## MTMR3 – Phosphatidylinositol-3,5-bisphosphate 3-phosphatase MTMR3, Homo sapiens

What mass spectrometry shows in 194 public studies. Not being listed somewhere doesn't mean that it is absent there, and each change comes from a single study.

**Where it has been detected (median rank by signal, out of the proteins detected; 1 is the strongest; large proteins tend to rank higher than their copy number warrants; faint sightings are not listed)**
oocytes [#99 of 1900 (1 study)]
germinal vesicle oocytes [#610 of 6000 (1 study)]
2-cell embryo [#680 of 6100 (1 study)]
iPSC-derived retinal pigment epithelium [#1600 of 7600 (1 study)]
blastocyst [#1700 of 5800 (1 study)]
D283 Med cells [#2600 of 9600 (1 study)]
soleus muscle [#2000 of 5800 (1 study)]
bone marrow reticulocytes [#1100 of 1700 (1 study)]
monocytes [#1700 of 3900 (1 study)]
neutrophils [#1600 of 3200 (3 studies, 1200 to 2500)]
KBM-7 cells [#2500 of 7500 (1 study)]
blood neutrophils [#1800 of 4000 (6 studies, 1600 to 2000)]
sputum [#1700 of 2600 (1 study)]
colon cancer cells [#2800 of 6100 (1 study)]
MDA-MB-231 cells [#2800 of 6400 (5 studies, 2500 to 6200)]
RC-K8 cells [#3200 of 7800 (1 study)]
ARPE-19 cells [#3300 of 8300 (1 study)]
MDA-MB-468 cells [#3400 of 8200 (2 studies, 3200 to 3500)]
articular chondrocytes [#3200 of 7200 (1 study)]
kidney tubular epithelial cells [#3600 of 9200 (1 study)]
SaOS-2 cells [#3300 of 7000 (1 study)]
iPSC-derived neural cells [#3600 of 8300 (1 study)]
cultured breast cell line [#3300 of 6900 (1 study)]
MAST109 cells [#3800 of 8700 (1 study)]
MEG-01 cells [#3500 of 7400 (1 study)]
mammary xenograft tumor (Homo sapiens with Mus musculus) [#3700 of 8100 (1 study)]
1321N1 cells [#4300 of 11000 (1 study)]
Mast97 cells [#3900 of 8700 (1 study)]
urothelial cells [#3600 of 7500 (1 study)]
medulloblastoma [#3800 of 8200 (1 study)]
iPSC-derived neuronal cells [#3700 of 7600 (1 study)]
medulloblastoma tumor [#3900 of 8300 (1 study)]
renal proximal tubular epithelial cells (Homo sapiens with BK polyomavirus) [#3700 of 7500 (1 study)]
renal proximal tubular epithelial cells [#3800 of 7500 (1 study)]
Ewing sarcoma cells [#3700 of 7300 (1 study)]
urothelial cells (Homo sapiens with BK polyomavirus) [#3800 of 7500 (1 study)]
LS180 cells [#4600 of 11000 (1 study)]
organotypic epidermis [#3600 of 6700 (1 study)]
bronchial epithelial cells (Homo sapiens with Severe acute respiratory syndrome-related coronavirus) [#3200 of 5400 (1 study)]
COR-L24 cells [#4100 of 8500 (1 study)]
KCNR cells [#4100 of 8700 (1 study)]
OCI-Ly1 cells [#3900 of 7900 (1 study)]
bronchial epithelial cells [#3300 of 5500 (1 study)]
nasal epithelium ALI culture (Homo sapiens with Severe acute respiratory syndrome coronavirus 2) [#2900 of 4300 (1 study)]
GSC456 glioblastoma stem cells [#3700 of 7000 (1 study)]
pelvis [#3300 of 5400 (1 study)]
kidney tubules [#3200 of 5000 (1 study)]
K029A cells [#3700 of 6600 (1 study)]
NALM-6 cells [#4100 of 8100 (1 study)]
ovarian clear cell carcinoma cells [#3500 of 6100 (1 study)]
BT-549 cells [#3900 of 7500 (1 study)]
kidney [#3600 of 6400 (1 study)]
SK-MEL-28 cells [#4700 of 11000 (1 study)]
HPAC cells [#3600 of 6100 (1 study)]
Burkitt lymphoma tumor [#3200 of 4900 (1 study)]
bronchial epithelial cells (Homo sapiens with Severe acute respiratory syndrome coronavirus 2) [#3400 of 5400 (1 study)]
induced neurons [#4000 of 7600 (3 studies, 2800 to 5100)]
sperm [#3300 of 5000 (1 study)]
NCI-H2030 cells [#3700 of 6200 (1 study)]
SK-BR-3 cells [#3500 of 5700 (2 studies, 3400 to 3600)]
SUM159PT cells [#3500 of 5600 (1 study)]
HEK293T cells [#4000 of 7300 (13 studies, middle half 3400 to 4800)]
HMC3 cells [#4300 of 8200 (1 study)]
vertebra bone marrow [#3500 of 5400 (1 study)]
endothelial colony forming cells [#4400 of 8300 (1 study)]
RKO cells [#3500 of 5200 (1 study)]
JJN-3 cells [#4400 of 8400 (1 study)]
vertebra [#3700 of 5700 (1 study)]
K562 cells [#4400 of 8100 (3 studies, 3900 to 5600)]
U2OS cells [#4400 of 8000 (5 studies, 1600 to 6100)]
HFFF-TERT fibroblasts (Homo sapiens with Human betaherpesvirus 5) [#4300 of 7800 (1 study)]
peripheral blood mononuclear cells [#3900 of 6300 (3 studies, 2700 to 4500)]
cerebral organoids [#4100 of 6900 (2 studies, 4000 to 4200)]
skin [#3600 of 5400 (1 study)]
THP-1 macrophages [#4200 of 7100 (1 study)]
Flp-In T-REx 293 cells [#4600 of 8300 (1 study)]
HCT-15 cells [#3700 of 5400 (1 study)]
MDA-MB-231-LM2 cells [#3800 of 5600 (1 study)]
pelvis bone marrow [#3800 of 5500 (1 study)]
H441 cells [#4500 of 7700 (2 studies, 3900 to 5100)]
MM.1S cells [#4500 of 7600 (2 studies, 4300 to 4700)]
THP-1 macrophages (Homo sapiens with Vaccinia virus) [#4400 of 7200 (1 study)]
THP-1 cells [#4200 of 6500 (2 studies, 4000 to 4400)]
TT cells [#4700 of 8100 (1 study)]
white matter [#4300 of 6900 (1 study)]
cancer cell lines [#4500 of 7300 (1 study)]
fibroblasts (Homo sapiens with Murine respirovirus) [#4500 of 7300 (1 study)]
DLD-1 cells [#5000 of 8900 (3 studies, 4600 to 6700)]
fibroblasts [#4500 of 7300 (1 study)]
BT-20 cells [#4800 of 8100 (1 study)]
AML cells [#4200 of 6000 (1 study)]
lung [#5300 of 9800 (2 studies, 5200 to 5500)]
skin tumor [#4400 of 6500 (1 study)]
LM2 cells [#4600 of 7400 (1 study)]
HCT116 cells [#5000 of 8700 (5 studies, 4100 to 5200)]
SW1990 cells [#4500 of 7000 (1 study)]
BT-474 cells [#4800 of 7700 (2 studies, 3300 to 6200)]
HEK293 cells [#4900 of 8200 (10 studies, middle half 3900 to 5300)]
NCI-H929 cells [#5000 of 8500 (1 study)]
CD34+ hematopoietic stem/progenitor cells [#4600 of 7000 (1 study)]
LP-1 cells [#4900 of 8100 (1 study)]
OVCAR-8 cells [#4500 of 6600 (1 study)]
embryoid bodies [#5400 of 9500 (1 study)]
SH-SY5Y cells [#5300 of 9000 (2 studies, 4100 to 6400)]
MCF7 cells [#5000 of 8300 (5 studies, 2600 to 5700)]
pancreatic neuroendocrine neoplasm [#4600 of 7000 (1 study)]
NCI-H1975 cells [#5000 of 7900 (1 study)]
WM239A cells [#4700 of 7100 (1 study)]
prostate cancer cells [#5600 of 9600 (1 study)]
induced pluripotent stem cells [#5500 of 9600 (3 studies, 5100 to 6300)]
SW620 cells [#5100 of 7900 (1 study)]
A375 cells [#5400 of 9000 (1 study)]
SW480 cells [#5100 of 7900 (1 study)]
mesenchymal stem cells [#4800 of 7200 (2 studies, 4700 to 4900)]
leukemic stem/progenitor cells [#5100 of 7800 (1 study)]
Huh7 cells [#5900 of 10000 (2 studies, 5000 to 6800)]
iPSC-derived dopaminergic neurons [#5400 of 8800 (1 study)]
Flp-In 293 cells [#5100 of 7700 (1 study)]
HAP1 cells [#5000 of 7200 (4 studies, 3400 to 5800)]
iPSC-derived astrocytes (Homo sapiens with JC polyomavirus) [#5100 of 7600 (1 study)]
Calu-3 cells (Homo sapiens with Severe acute respiratory syndrome coronavirus 2) [#5100 of 7400 (1 study)]
lymphoma cell lines [#5600 of 9100 (1 study)]
lentoid bodies [#5500 of 8700 (1 study)]
melanoma cells [#5200 of 7400 (1 study)]
SK-N-BE(2) cells [#5200 of 7600 (1 study)]
NCI-H660 cells [#5900 of 9500 (1 study)]
OPM-2 cells [#5500 of 8100 (1 study)]
embryonic stem cells [#5900 of 9000 (1 study)]
HaCaT cells [#5900 of 9000 (2 studies, 5400 to 6400)]
IMR-90 cells [#5800 of 8500 (1 study)]
foreskin fibroblasts [#6100 of 9000 (1 study)]
iPSC-derived macrophages [#6200 of 9100 (1 study)]
head and neck squamous cell carcinoma tumor [#6200 of 9200 (1 study)]
ovarian tumor [#6200 of 8900 (1 study)]
Merkel cell carcinoma xenograft tumor (Homo sapiens with Mus musculus) [#7300 of 11000 (1 study)]

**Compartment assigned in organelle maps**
cytosol [U2OS cells, NCI-H1568 cells, NCI-H727 cells, SGBS preadipocytes]
cytosol, including cytoskeleton [HCC827 cells, MCF7 cells, NCI-H322 cells]

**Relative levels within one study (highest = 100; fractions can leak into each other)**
COR-L24 cells 100, TT cells 69, KYSE-270 cells 3
HEK293T cells 100, U2OS cells 79, HCT116 cells 68, RPE1 cells 56

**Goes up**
CD34-positive hematopoietic stem cells from mobilized peripheral blood of healthy donors, expanded in vitro | 14 days on 3D PDMS scaffolds vs day 0 | 1.8x (n=4)
human HL-60 clone 15 cells | sodium butyrate (0.5 mM, 5 days) vs undifferentiated | 2.1x (n=4)
human HL-60 clone 15 cells | sodium butyrate plus IL-5 (5 days) vs undifferentiated | 2.1x (n=4)
human hiPSC-derived Ngn2-induced neurons vs human hiPSCs | Ngn2-induced neurons (18 days) vs hiPSCs | 5x (n=2)
H9 human embryonic stem cells differentiating into induced neurons by NGN2 induction | day 2 vs day 0 of neuronal differentiation | 1.4x (n=2)
H9 human embryonic stem cells differentiating into induced neurons by NGN2 induction | day 4 vs day 0 of neuronal differentiation | 1.5x (n=2)
H9 human embryonic stem cells differentiating into induced neurons by NGN2 induction | day 6 vs day 0 of neuronal differentiation | 1.6x (n=2)
H9 human embryonic stem cells differentiating into induced neurons by NGN2 induction | day 8 vs day 0 of neuronal differentiation | 1.8x (n=2); this study has 2 more such comparisons
human iPSC-derived cells carrying doxycycline-inducible NGN2, cultured feeder-free | day 7 of neuronal induction vs undifferentiated iPSCs | 2.6x (n=3)
human iPSC-derived cells carrying doxycycline-inducible NGN2, cultured feeder-free | day 14 of neuronal induction vs undifferentiated iPSCs | 2.2x (n=3)
human induced pluripotent stem cells differentiated into keratinocytes in culture | day 17 of differentiation vs day 0 | 1.7x (n=5)
human KOLF2.1J iPSCs differentiated into neurons in culture | day 3 of neuronal differentiation vs undifferentiated iPSCs | 2.6x (n=5)
human KOLF2.1J iPSCs differentiated into neurons in culture | day 7 of neuronal differentiation vs undifferentiated iPSCs | 3.6x (n=5)
human KOLF2.1J iPSCs differentiated into neurons in culture | day 10 of neuronal differentiation vs undifferentiated iPSCs | 5.1x (n=5)
human KOLF2.1J iPSCs differentiated into neurons in culture | day 14 of neuronal differentiation vs undifferentiated iPSCs | 4.9x (n=5); this study has 2 more such comparisons
lysosomes isolated by Lyso-IP from human K562 CRISPRi cells (total lysosomal extract) | MYLIP knockdown vs non-targeting control | 1.6x (n=3)
immortalized human KM155C25 skeletal muscle satellite cells | differentiation day 3 (72 h) vs proliferating myoblasts (day -1) | 1.3x (n=3)
immortalized human KM155C25 skeletal muscle satellite cells | differentiation day 4 (96 h) vs proliferating myoblasts (day -1) | 1.4x (n=3)
human MCF-7 breast cancer cells FACS-sorted from 3D spheroids | co-culture with neural progenitor cells vs spheroids alone | 1.6x (n=4)
human MCF7 breast cancer cells | long-term estrogen-deprived (LTED) cells in their own estrogen-free medium vs parental cells in normal medium | 1.7x (n=3)
human ReNcell neural stem cells differentiated into neurons | day 8 vs day 0 of neuronal induction, 2D culture | 1.6x (n=2)
human ReNcell neural stem cells differentiated into neurons | day 18 vs day 0 of neuronal induction, 2D culture | 1.6x (n=2)
PMA-differentiated human THP-1 macrophages | M2-like polarization (IL-4 + IL-13) vs M0 macrophages | quantified only in M2 (n=3)

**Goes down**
primary B cells isolated from human peripheral blood and cultured | EBV infection (4 days) vs uninfected | 1.5x (n=3)
primary B cells isolated from human peripheral blood and cultured | EBV infection (7 days) vs uninfected | 1.7x (n=3)
primary B cells isolated from human peripheral blood and cultured | EBV infection (14 days) vs uninfected | 1.8x (n=3)
primary B cells isolated from human peripheral blood and cultured | EBV infection (28 days) vs uninfected | 1.9x (n=3)
brain organoids derived from human induced pluripotent stem cells | prototypic OROV BeAn infection vs mock | 2x (n=3)
human HEK293 cells | COX6B1 knockout vs wild type | 1.8x (n=3)
human HEK cells with inducible His-tagged SPG7 | doxycycline-induced SPG7 E409Q vs uninduced (DMSO) | 1.5x (n=5)
human HEK293T cells | DMAC1 knockout vs wild type | 1.9x (n=3)
human HEK293T cells | MG132 vs DMSO in cysteine-free medium | 1.6x (n=4)
human iPSC-derived cardiomyocytes | day 60 vs day 5 of maturation, cTnC D65A mutant | quantified only in D65A day 5 (n=3)
human K029A melanoma cells | chronic BRAF-inhibitor resistant vs parental, both DMSO-treated | 1.8x (n=3)
in vitro differentiated human SGBS adipocytes | 10 µM TBBPA vs DMSO (8 days) | 2x (n=4)
sputum of people with cystic fibrosis | ELX/TEZ/IVA treatment vs baseline before treatment | 1.7x (n=23)

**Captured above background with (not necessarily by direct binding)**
streptavidin pull-downs of biotinylated proteins from human cells with doxycycline-inducible TurboID fusions | RAF1 catalytic domain-TurboID vs GFP-TurboID, both serum starved for 20 h | 2.4x (n=3)
anti-HA pull-downs from human cultured cells arrested in mitosis with nocodazole and treated with BI-2536 | PLK1-3HA pull-down vs control pull-down | 6.3x (n=6)
anti-FLAG pull-downs from human Flp-In T-REx HEK293 cells inducibly expressing V5-FLAG-tagged GCase or empty vector | wild-type GCase pull-down vs empty vector control | 6x (n=2)
anti-FLAG pull-downs from human Flp-In T-REx HEK293 cells inducibly expressing V5-FLAG-tagged GCase or empty vector | E326K GCase pull-down vs empty vector control | 5.6x (n=2)
streptavidin pull-downs from human HEK293T (Flp-In T-REx 293) cells with tetracycline-induced expression of the biotin ligase BirA*, grown with biotin | PSMA4-BirA* pull-down vs BirA* alone | 4.9x (n=4)
anti-FLAG pull-downs from human HEK293T cells | NUDT5 Y74F-3xFlag pull-down vs untagged control pull-down | 2.1x (n=3, technical repeats)
streptavidin pull-downs of biotinylated proteins from human MRC-5/hTERT lung fibroblasts expressing TurboID fusions | TYK2-TurboID vs TurboID-GFP-NES, no IFN-α2 | quantified only in TYK2 0 min (n=3)
streptavidin pull-downs of biotinylated proteins from human MRC-5/hTERT lung fibroblasts expressing TurboID fusions | TYK2-TurboID vs TurboID-GFP-NES, both with IFN-α2 for 20 min | quantified only in TYK2 20 min (n=3)
streptavidin pull-downs from VPS37A knockout human U-2 OS cells expressing FLAG-APEX2, starved for 90 min | APEX2-LC3B pull-down vs APEX2 alone | quantified only in APEX2-LC3B (n=3)

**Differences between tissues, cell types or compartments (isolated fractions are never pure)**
Homo sapiens A549 cells | late vs early endosomes, infected without amphotericin B | 1.6x higher (n=3)
Homo sapiens CD4+ T cells | nucleus vs cytosol, resting cells | 2.7x lower (n=3)
Homo sapiens CD4+ T cells | membrane/organelle fraction vs cytosol, resting cells | 2.3x lower (n=3)
Homo sapiens HEK293F cells | nuclear fraction vs cytoplasmic fraction | quantified only in cytoplasm input (n=4)

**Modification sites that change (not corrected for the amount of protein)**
S268 phosphorylation (Q13615): human PANC-1 pancreatic carcinoma cells | vvDD-IL2 vaccinia virus infection vs mock | 5.3x higher (n=4)
S613 phosphorylation (Q13615): human cardiac myocytes (HCM) in culture | 10% serum (10 min) vs untreated | 12x lower (n=4)
S613 phosphorylation (Q13615): human liver cancer cells | PIM3 overexpression vs control | 2.1x lower (n=3)
S613 phosphorylation (Q13615): differentiated human SGBS adipocytes at day 12 vs human SGBS preadipocytes | differentiated adipocytes (solvent) vs preadipocytes | 4.6x higher (n=4)
S633 phosphorylation (Q13615): human ML-1 cells | 10% serum (10 min) vs untreated | 20x higher (n=4)
S633 phosphorylation (Q13615): human retinal pigment epithelial cells | USP7 inhibitor (2 h) vs untreated | 1.4x lower (n=3)
S633 phosphorylation (Q13615): human retinal pigment epithelial cells | USP7 inhibitor (4 h) vs untreated | 1.6x lower (n=2)
S633 phosphorylation (Q13615): human retinal pigment epithelial cells | okadaic acid vs untreated | 2.4x lower (n=3)
S633 phosphorylation (Q13615): differentiated human SGBS adipocytes at day 12 | 2 µM rosiglitazone vs solvent control | 4x higher (n=4)
S647 phosphorylation (Q13615): human Jurkat T cells | activation for 6 h vs unstimulated | 1.6x lower (n=3)
S647 phosphorylation (Q13615): human OVCAR5 ovarian cancer cells | cisplatin for 24 h vs untreated, V5 control cells | 1.8x lower (n=4)
S647 phosphorylation (Q13615): human OVCAR5 ovarian cancer cells | cisplatin for 24 h vs untreated, V5-CT45 cells | 2.2x lower (n=4)
S647 phosphorylation (Q13615): human retinal pigment epithelial cells | okadaic acid vs untreated | 1.5x lower (n=3)
S647 phosphorylation (Q13615): human RPE1 epithelial cells | DYRK1B-SFB overexpression (doxycycline, 36 h) vs DYRK1B control line | 1.4x higher (n=2)
S647 phosphorylation (Q13615): differentiated human SGBS adipocytes at day 12 | 2 µM rosiglitazone vs solvent control | 2.1x higher (n=4)
S647 phosphorylation (Q13615): human pluripotent stem cells differentiating into cerebral organoids | 4 days vs 0 min of differentiation | 2x higher (n=4)
S647 phosphorylation (Q13615): human pluripotent stem cells differentiating into cerebral organoids | 8 days vs 0 min of differentiation | 2x higher (n=4)
S647 phosphorylation (Q13615): human SW837 colorectal cancer cells | MRTX1257 (72 h) vs DMSO | 1.4x lower (n=4)
S903 phosphorylation (Q13615): human BT-474 cells | 10% serum (10 min) vs untreated | 100x higher (n=4)
S903 phosphorylation (Q13615): human DLD-1 cells | 10% serum (10 min) vs untreated | 1.7x higher (n=4)
S903 phosphorylation (Q13615): human HaCaT cells | 10% serum (10 min) vs untreated | 3.7x higher (n=4)
S903 phosphorylation (Q13615): human OVCAR5 ovarian cancer cells | cisplatin for 24 h vs untreated, V5 control cells | 2.4x lower (n=4)
S903 phosphorylation (Q13615): human OVCAR5 ovarian cancer cells | cisplatin for 24 h vs untreated, V5-CT45 cells | 2.8x lower (n=4)
S909 phosphorylation (Q13615): human BL-2 Burkitt lymphoma cells | 30 min anti-IgM stimulation vs unstimulated, both with DMSO solvent | 1.6x higher (n=2)
S909 phosphorylation (Q13615): human BT-474 cells | 10% serum (10 min) vs untreated | 6.2x lower (n=4)
S909 phosphorylation (Q13615): human cardiac myocytes (HCM) in culture | 10% serum (10 min) vs untreated | 74x higher (n=4)
S975 phosphorylation (Q13615): human BT-474 cells | 10% serum (10 min) vs untreated | 2.3x lower (n=4)
S975 phosphorylation (Q13615): human ML-1 cells | 10% serum (10 min) vs untreated | 1.6x higher (n=4)
T611 phosphorylation (Q13615): differentiated human SGBS adipocytes at day 12 vs human SGBS preadipocytes | differentiated adipocytes (solvent) vs preadipocytes | 4.4x higher (n=4)
T731 phosphorylation (Q13615): human MIA PaCa-2 pancreatic cancer cells | MRTX1257 (24 h) vs DMSO | 1.4x higher (n=4)
T731 phosphorylation (Q13615): human SW-480 colorectal adenocarcinoma cells | LB-100 (4 µM, 12 h) vs untreated | 1.8x higher (n=4)
Y614 phosphorylation (Q13615): human cardiac myocytes (HCM) in culture | 10% serum (10 min) vs untreated | 2200x higher (n=4)
Y820 phosphotyrosine (Q13615): human TMD8 lymphoma cells expressing BTK | BTK L528W vs wild-type BTK, both DMSO-treated | 1.6x lower (n=2)